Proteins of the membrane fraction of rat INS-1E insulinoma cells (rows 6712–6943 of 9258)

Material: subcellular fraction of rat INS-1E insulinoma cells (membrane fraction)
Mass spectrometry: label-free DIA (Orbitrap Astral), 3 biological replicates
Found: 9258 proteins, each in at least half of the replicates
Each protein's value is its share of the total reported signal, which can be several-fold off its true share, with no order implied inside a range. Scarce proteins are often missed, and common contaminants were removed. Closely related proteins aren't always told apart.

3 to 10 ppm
A1m; Abcc10; Ada; Adgrl1; Adgrl3; Ahi1; Amer2; Ammecr1; Ankmy2; Ankzf1; Apba3; Appl1; Ark2n; Armc6; Armcx4; Arrdc1; Asap2; Asb3; Atat1; Atg101; Atg2b.
Atp11c; Atxn7l3b; Bag1; Bbs5; Bcl9; Bcorl1; Bloc1s3; Blvra; Bola2; C1h19orf12; C9h2orf69; Cadm3; Capn2; Ccdc9; Ccnq; Cd55; Cdv3; Cebpzos; Cecr2; Cep55; Cep68.
Cep97; Chn3; Clns1a; Clstn2; Crebrf; Cuedc1; Cul7; Dcaf5; Dennd3; Diaph2; Dlg4; Dtx3; Dusp12; Dvl1; Ecd; Egfr; Elp6; Epha8; Fam171a1; Fbrs; Foxc1.
Frmd4b; Fsbp; Gart; Gatc; Gemin6; Gid8; Gnb5; Grik3; Gtf2a1; Gzf1; Hat1; Haus8; Hcn2; Hdac4; Hectd1; Helb; Herpud2; Hhipl1; Hlcs; Hrob; Ift52.
Igsf9b; Ikbkb; Ing5; Ino80b; Isyna1; Katnb1; Kcna4; Kcnb2; Kiaa0232; Klhl26; Kntc1; Krtcap3; Laptm4a; Lcp1; Limk2; Lrrn2; Mafk; Map2k1; Map3k4; Mapk10; Mapkbp1.
Mark1; Mex3d; Mfhas1; Mfsd14b; Mib2; Mical2; Mif4gd; Mlf2; Mlh1; Mlst8; Mocs1; Mtap; Mtg2; Mtm1; Mtmr11; Mtpn; Mtrf1; Mus81; Myo9b; Nap1l3; Narf.
Nck1; Nudc; Nudt1; Nudt11; Otud6b; Pald1; Papss1; Pard3; Parp8; Pcdhb10; Pcgf5; Pdlim5; Pef1; Phf19; Pigh; Pigl; Pip5k1a; Pir; Plekha7; Pms1; Podxl2.
Poli; Ppp2r2d; Prkcb; Prkce; Prkd1; Ptpdc1; Rab6b; Rabep1; Rbm48; Rcbtb1; Recql4; Rhbdd1; Ric3; Riok3; Ripk1; Rnf138; Rnf168; Rrm2b; RT1-CE5; Sepsecs; Six3.
Slc29a3; Slx4ip; Smyd2; Snx1; Snx15; Snx7; Sowahb; Spc24; Spice1; Spop; Srgap1; Sri; Stk35; Strada; Sypl1; Taf10; Tasp1; Tax1bp3; Tbc1d22b; Tbc1d31; Tbce.
Tceal1; Tctn1; Tecpr2; Tent5a; Thsd7a; Thumpd2; Tiam1; Tmem128; Tmem138; Tnrc6c; Tsr2; Ttf1; Txndc17; Txnip; Ube3b; Ubfd1; Ubtd1; Unc5a; Upf3a; Uqcc3; Usp24.
Utp11; Uvssa; Vwa2; Wdr44; Wdr45; Wdr70; Wee1; Zbtb11; Zc3h13; Zc3h8; Zcchc12; Zfp131; Zfp280b; Zfp35; Zfp74; Zfp777; Zfpm1; Zfyve16; Zfyve21; Znf260.

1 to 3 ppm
Ankrd13d; Slc29a1.